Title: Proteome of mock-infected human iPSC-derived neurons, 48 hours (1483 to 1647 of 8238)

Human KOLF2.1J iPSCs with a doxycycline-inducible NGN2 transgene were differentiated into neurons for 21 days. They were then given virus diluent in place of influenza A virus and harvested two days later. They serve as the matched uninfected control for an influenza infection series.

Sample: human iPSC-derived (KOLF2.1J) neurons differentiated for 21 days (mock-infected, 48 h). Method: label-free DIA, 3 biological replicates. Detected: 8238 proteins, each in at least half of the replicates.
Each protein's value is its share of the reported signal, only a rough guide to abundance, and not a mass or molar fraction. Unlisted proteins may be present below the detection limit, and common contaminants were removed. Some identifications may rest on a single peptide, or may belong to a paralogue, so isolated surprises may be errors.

Gene	Description	Organism	Amount (ppm)
EEF1E1	Eukaryotic translation elongation factor 1 epsilon-1	Homo sapiens	76
TPP2	Tripeptidyl-peptidase 2	Homo sapiens	76
ACTN1	Alpha-actinin-1	Homo sapiens	76
CADM4	Cell adhesion molecule 4	Homo sapiens	76
LUC7L3	Luc7-like protein 3	Homo sapiens	75
DPM1	Dolichol-phosphate mannosyltransferase subunit 1	Homo sapiens	75
NCLN	BOS complex subunit NCLN	Homo sapiens	75
UBE3A	Ubiquitin-protein ligase E3A	Homo sapiens	75
ESYT1	Extended synaptotagmin-1	Homo sapiens	75
SHOC2	Leucine-rich repeat protein SHOC-2	Homo sapiens	75
KYAT3	Kynurenine--oxoglutarate transaminase 3	Homo sapiens	75
HINT3	Adenosine 5'-monophosphoramidase HINT3	Homo sapiens	75
RALYL	RNA-binding Raly-like protein	Homo sapiens	75
RBM14	RNA-binding protein 14	Homo sapiens	75
MAT2A	S-adenosylmethionine synthase isoform type-2	Homo sapiens	75
AMPH	Amphiphysin	Homo sapiens	75
PYCR1	Pyrroline-5-carboxylate reductase 1, mitochondrial	Homo sapiens	75
ATP5MK	ATP synthase F(0) complex subunit k, mitochondrial	Homo sapiens	75
TPD52	Tumor protein D52	Homo sapiens	75
UBE2E2	Ubiquitin-conjugating enzyme E2 E2	Homo sapiens	75
ACTL6A	Actin-like protein 6A	Homo sapiens	74
CASTOR2	Cytosolic arginine sensor for mTORC1 subunit 2	Homo sapiens	74
CNBP	CCHC-type zinc finger nucleic acid binding protein	Homo sapiens	74
HPCAL1	Hippocalcin-like protein 1	Homo sapiens	74
RABL6	Rab-like protein 6	Homo sapiens	74
MT-CO1	Cytochrome c oxidase subunit 1	Homo sapiens	74
PPID	Peptidyl-prolyl cis-trans isomerase D	Homo sapiens	74
ABHD12	Lysophosphatidylserine lipase ABHD12	Homo sapiens	74
MACF1	Microtubule-actin cross-linking factor 1, isoforms 1/2/3/4/5	Homo sapiens	74
LSM6	U6 snRNA-associated Sm-like protein LSm6	Homo sapiens	74
FBXL20/FBXL2	F-box/LRR-repeat protein 20	Homo sapiens	74
PRKCI	Protein kinase C iota type	Homo sapiens	73
TFRC	Transferrin receptor protein 1	Homo sapiens	73
GAMT	Guanidinoacetate N-methyltransferase	Homo sapiens	73
CORO2A	Coronin-2A	Homo sapiens	73
PCBP4	Poly(rC)-binding protein 4	Homo sapiens	73
UBE2D4/UBE2D1	Ubiquitin-conjugating enzyme E2 D4	Homo sapiens	73
CHMP2A	Charged multivesicular body protein 2a	Homo sapiens	73
PCYT2	Ethanolamine-phosphate cytidylyltransferase	Homo sapiens	73
ISLR2	Immunoglobulin superfamily containing leucine-rich repeat protein 2	Homo sapiens	73
ABRACL	Costars family protein ABRACL	Homo sapiens	73
TMEM132A	Transmembrane protein 132A	Homo sapiens	72
TMX1	Thioredoxin-related transmembrane protein 1	Homo sapiens	72
CTBP2	C-terminal-binding protein 2	Homo sapiens	72
RAB39B	Ras-related protein Rab-39B	Homo sapiens	72
NUBP2	Cytosolic Fe-S cluster assembly factor NUBP2	Homo sapiens	72
ABR	Active breakpoint cluster region-related protein	Homo sapiens	72
ARG2	Arginase-2, mitochondrial	Homo sapiens	72
TPPP	Tubulin polymerization-promoting protein	Homo sapiens	72
NAXD	ATP-dependent (S)-NAD(P)H-hydrate dehydratase	Homo sapiens	72
AFAP1	Actin filament-associated protein 1	Homo sapiens	72
PLCB1	1-phosphatidylinositol 4,5-bisphosphate phosphodiesterase beta-1	Homo sapiens	72
SRSF6	Serine/arginine-rich splicing factor 6	Homo sapiens	71
NCBP1	Nuclear cap-binding protein subunit 1	Homo sapiens	71
SH3PXD2B	SH3 and PX domain-containing protein 2B	Homo sapiens	71
UBA3	NEDD8-activating enzyme E1 catalytic subunit	Homo sapiens	71
MARK1	Serine/threonine-protein kinase MARK1	Homo sapiens	71
CRKL	Crk-like protein	Homo sapiens	71
TMEM14C	Transmembrane protein 14C	Homo sapiens	71
ADAR	Double-stranded RNA-specific adenosine deaminase	Homo sapiens	71
RABGGTA	Geranylgeranyl transferase type-2 subunit alpha	Homo sapiens	71
G3BP1	Ras GTPase-activating protein-binding protein 1	Homo sapiens	71
SNRPA	U1 small nuclear ribonucleoprotein A	Homo sapiens	71
GSDME	Gasdermin-E	Homo sapiens	71
LGALS3BP	Galectin-3-binding protein	Homo sapiens	71
MICAL1	[F-actin]-monooxygenase MICAL1	Homo sapiens	71
VAMP2	Vesicle-associated membrane protein 2	Homo sapiens	71
TSG101	Tumor susceptibility gene 101 protein	Homo sapiens	71
RAPH1	Ras-associated and pleckstrin homology domains-containing protein 1	Homo sapiens	71
RDX	Radixin	Homo sapiens	71
NPLOC4	Nuclear protein localization protein 4 homolog	Homo sapiens	70
PHF24	PHD finger protein 24	Homo sapiens	70
ALDH18A1	Delta-1-pyrroline-5-carboxylate synthase	Homo sapiens	70
ADAM11	Disintegrin and metalloproteinase domain-containing protein 11	Homo sapiens	70
LRRC4B	Leucine-rich repeat-containing protein 4B	Homo sapiens	70
GLB1	Beta-galactosidase	Homo sapiens	70
ECI1	Enoyl-CoA delta isomerase 1, mitochondrial	Homo sapiens	70
TRA2A	Transformer-2 protein homolog alpha	Homo sapiens	70
MRPL58	Large ribosomal subunit protein mL62	Homo sapiens	70
DIRAS2	GTP-binding protein Di-Ras2	Homo sapiens	70
TM9SF2	Transmembrane 9 superfamily member 2	Homo sapiens	70
BCR	Breakpoint cluster region protein	Homo sapiens	70
ZNF512	Zinc finger protein 512	Homo sapiens	70
MPST	3-mercaptopyruvate sulfurtransferase	Homo sapiens	69
LAP3	Cytosol aminopeptidase	Homo sapiens	69
NUDCD3	NudC domain-containing protein 3	Homo sapiens	69
PRKCB	Protein kinase C beta type	Homo sapiens	69
NIF3L1	NIF3-like protein 1	Homo sapiens	69
DHX30	ATP-dependent RNA helicase DHX30	Homo sapiens	69
EIF3M	Eukaryotic translation initiation factor 3 subunit M	Homo sapiens	69
RPL39P5/RPL39	Putative ribosomal protein eL39-like 5	Homo sapiens	69
IFT27	Intraflagellar transport protein 27 homolog	Homo sapiens	69
ANXA6	Annexin A6	Homo sapiens	69
SF3A1	Splicing factor 3A subunit 1	Homo sapiens	69
ROGDI	Protein rogdi homolog	Homo sapiens	69
RBBP9	Serine hydrolase RBBP9	Homo sapiens	69
RRAS2	Ras-related protein R-Ras2	Homo sapiens	69
MAGED2	Melanoma-associated antigen D2	Homo sapiens	69
DNAJC11	DnaJ homolog subfamily C member 11	Homo sapiens	69
ACTR10	Actin-related protein 10	Homo sapiens	69
NAV1	Neuron navigator 1	Homo sapiens	69
TLN2	Talin-2	Homo sapiens	69
COPS7B	COP9 signalosome complex subunit 7b	Homo sapiens	69
CLPTM1	Putative lipid scramblase CLPTM1	Homo sapiens	68
SRSF5	Serine/arginine-rich splicing factor 5	Homo sapiens	68
CELF1	CUGBP Elav-like family member 1	Homo sapiens	68
MOGS	Mannosyl-oligosaccharide glucosidase	Homo sapiens	68
RCN2	Reticulocalbin-2	Homo sapiens	68
ME1	NADP-dependent malic enzyme	Homo sapiens	68
MMUT	Methylmalonyl-CoA mutase, mitochondrial	Homo sapiens	68
gD	Envelope glycoprotein D	Human herpesvirus 1	68
OSBP	Oxysterol-binding protein 1	Homo sapiens	68
PACSIN2	Protein kinase C and casein kinase substrate in neurons protein 2	Homo sapiens	68
SEC24A	Protein transport protein Sec24A	Homo sapiens	68
RHOC	Rho-related GTP-binding protein RhoC	Homo sapiens	68
MARK3	MAP/microtubule affinity-regulating kinase 3	Homo sapiens	68
ALDH9A1	4-trimethylaminobutyraldehyde dehydrogenase	Homo sapiens	68
ACTL6B	Actin-like protein 6B	Homo sapiens	68
UFM1	Ubiquitin-fold modifier 1	Homo sapiens	68
SMARCA2/SMARCA4	SWI/SNF-related matrix-associated actin-dependent regulator of chromatin subfamily A member 2	Homo sapiens	68
SRGAP2/SRGAP2C	SLIT-ROBO Rho GTPase-activating protein 2	Homo sapiens	68
FGD4	FYVE, RhoGEF and PH domain-containing protein 4	Homo sapiens	68
KATNAL1	Katanin p60 ATPase-containing subunit A-like 1	Homo sapiens	68
ONECUT2/ONECUT3/ONECUT1	One cut domain family member 2	Homo sapiens	68
NAE1	NEDD8-activating enzyme E1 regulatory subunit	Homo sapiens	67
HECTD4	Probable E3 ubiquitin-protein ligase HECTD4	Homo sapiens	67
CNIH4	Protein cornichon homolog 4	Homo sapiens	67
TSFM	Elongation factor Ts, mitochondrial	Homo sapiens	67
AIMP1	Aminoacyl tRNA synthase complex-interacting multifunctional protein 1	Homo sapiens	67
PGAM5	Serine/threonine-protein phosphatase PGAM5, mitochondrial	Homo sapiens	67
APLP2	Amyloid beta precursor like protein 2	Homo sapiens	67
XPOT	Exportin-T	Homo sapiens	67
DOLPP1	Dolichyldiphosphatase 1	Homo sapiens	67
SCD	Stearoyl-CoA desaturase	Homo sapiens	67
SNX3	Sorting nexin-3	Homo sapiens	67
MRPL40	Large ribosomal subunit protein mL40	Homo sapiens	67
FLOT1	Flotillin-1	Homo sapiens	67
TMA7	Translation machinery-associated protein 7	Homo sapiens	67
GLG1	Golgi apparatus protein 1	Homo sapiens	67
SMARCA5/SMARCA1	SWI/SNF-related matrix-associated actin-dependent regulator of chromatin subfamily A member 5	Homo sapiens	67
AGPS	Alkyldihydroxyacetonephosphate synthase, peroxisomal	Homo sapiens	67
CHMP5	Charged multivesicular body protein 5	Homo sapiens	66
TTLL12	Tubulin--tyrosine ligase-like protein 12	Homo sapiens	66
TUBB8	Tubulin beta-8 chain	Homo sapiens	66
PPIH	Peptidyl-prolyl cis-trans isomerase H	Homo sapiens	66
CNTN2	Contactin-2	Homo sapiens	66
ALDH6A1	Methylmalonate-semialdehyde/malonate-semialdehyde dehydrogenase [acylating], mitochondrial	Homo sapiens	66
TOP1	DNA topoisomerase 1	Homo sapiens	66
IGSF3	Immunoglobulin superfamily member 3	Homo sapiens	66
DNAJA3	DnaJ homolog subfamily A member 3, mitochondrial	Homo sapiens	66
SEPHS1	Selenide, water dikinase 1	Homo sapiens	66
PCCB	Propionyl-CoA carboxylase beta chain, mitochondrial	Homo sapiens	66
FLOT2	Flotillin-2	Homo sapiens	66
EDC4	Enhancer of mRNA-decapping protein 4	Homo sapiens	66
PLAA	Phospholipase A-2-activating protein	Homo sapiens	65
IST1	IST1 homolog	Homo sapiens	65
PRPF38A	Pre-mRNA-splicing factor 38A	Homo sapiens	65
RAB11FIP2	Rab11 family-interacting protein 2	Homo sapiens	65
NECTIN1	Nectin-1	Homo sapiens	65
SPCS3	Signal peptidase complex subunit 3	Homo sapiens	65
PAK3	Serine/threonine-protein kinase PAK 3	Homo sapiens	65
SRRT	Serrate RNA effector molecule homolog	Homo sapiens	65
PTTG1IP	Pituitary tumor-transforming gene 1 protein-interacting protein	Homo sapiens	65
SMN1	Survival motor neuron protein	Homo sapiens	65
DCAF7	DDB1- and CUL4-associated factor 7	Homo sapiens	65